# FKBP13 – Peptidyl-prolyl cis-trans isomerase FKBP13, chloroplastic, Arabidopsis thaliana

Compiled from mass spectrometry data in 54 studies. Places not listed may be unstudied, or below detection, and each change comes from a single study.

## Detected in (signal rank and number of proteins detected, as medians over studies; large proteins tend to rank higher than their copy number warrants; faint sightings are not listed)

  rosette	#490 of 3800 (3 studies, 400 to 1400)
  seedling (Arabidopsis thaliana with Actinacidiphila bryophytorum)	#520 of 2400 (1 study)
  seedling (Arabidopsis thaliana with Actinacidiphila cocklensis)	#540 of 2400 (1 study)
  leaf	#610 of 2500 (15 studies, middle half 410 to 790)
  seed	#1500 of 7800 (1 study)
  seedling	#1100 of 3800 (19 studies, middle half 710 to 2000)
  whole plant	#1300 of 4600 (5 studies, 300 to 2200)
  shoot	#1400 of 4400 (3 studies, 860 to 1600)
  leaf epidermis	#1500 of 3700 (1 study)
  dry seed	#1300 of 2800 (1 study)
  leaf epidermis (Arabidopsis thaliana with Fusarium graminearum)	#1600 of 3600 (1 study)

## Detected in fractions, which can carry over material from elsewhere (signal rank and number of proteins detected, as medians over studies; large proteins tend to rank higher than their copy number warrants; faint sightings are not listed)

  shoot, thylakoids	#130 of 2600 (1 study)
  chloroplasts	#240 of 3700 (1 study)
  leaf, thylakoid membranes	#160 of 1100 (2 studies, 87 to 230)
  rosette, apoplast	#150 of 820 (1 study)
  leaf apoplast, apoplastic fluid (Arabidopsis thaliana with Albugo laibachii)	#250 of 2000 (1 study)
  leaf apoplast, apoplastic fluid	#260 of 1800 (1 study)
  leaf apoplast, apoplastic fluid (Arabidopsis thaliana with Albugo candida)	#290 of 2000 (1 study)
  leaf, apoplastic fluid	#390 of 1300 (1 study)
  seed, monosomes	#1400 of 5900 (1 study)

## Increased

  8 h high light vs normal light, in leaves of 5-week-old Arabidopsis thaliana Col-0 plants: 1.5x (n=4)
  24 h white light vs 0 h (etiolated), in whole seedlings of Arabidopsis thaliana Col-0 grown 3 days in the dark: 1.9x (n=3)
  48 h white light vs 0 h (etiolated), in whole seedlings of Arabidopsis thaliana Col-0 grown 3 days in the dark: 2.6x (n=3)
  72 h white light vs 0 h (etiolated), in whole seedlings of Arabidopsis thaliana Col-0 grown 3 days in the dark: 3x (n=3)
  96 h white light vs 0 h (etiolated), in whole seedlings of Arabidopsis thaliana Col-0 grown 3 days in the dark: 2.9x (n=3)

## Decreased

  ciaf1-1 mutant vs wild type Col-0, in leaves of mature rosette of Arabidopsis thaliana: 1.3x (n=2)
  gun1-101 clpc1 double mutant (20 days) vs wild type (11 days), in seedlings of Arabidopsis thaliana Col-0: 2.5x (n=3)
  150 mM NaCl for 2 days vs untreated, in Col-0, in seedlings of Arabidopsis thaliana Col-0: 3x (n=3)
  Actinacidiphila cocklensis inoculation vs mock inoculation, in chs5 mutant, in axenic Arabidopsis thaliana seedlings grown in vitro for 24 days: 1.8x (n=3)
  rof1 rof2 double mutant vs wild type, both at 22 °C, in rof1 rof2 double mutant Arabidopsis thaliana seedlings vs wild-type Arabidopsis thaliana seedlings: 1.9x (n=3)
  var1-1 mutant vs wild type, under cold stress at 12 °C, in whole Arabidopsis thaliana plants: quantified only in WT cold (n=3)
  carbon starvation vs control with carbon, in atg5 knockout, in Arabidopsis thaliana plants: 1.6x (n=4)